Zea mays Adenosylhomocysteinase (C0PHR4)

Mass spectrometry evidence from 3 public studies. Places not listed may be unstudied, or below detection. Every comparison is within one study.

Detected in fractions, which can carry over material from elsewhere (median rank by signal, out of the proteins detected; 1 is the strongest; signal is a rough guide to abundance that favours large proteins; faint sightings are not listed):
root apoplast, apoplastic fluid  #22 of 1200 (1 study)
leaf, depleted of abundant proteins  #110 of 2100 (1 study)
root, soluble fraction  #86 of 1100 (1 study)

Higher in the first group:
drought (10 days) vs well-watered, in inbred B73 [RuBisCO-depleted leaf extracts of maize inbred B73]: 1.6× (n=3)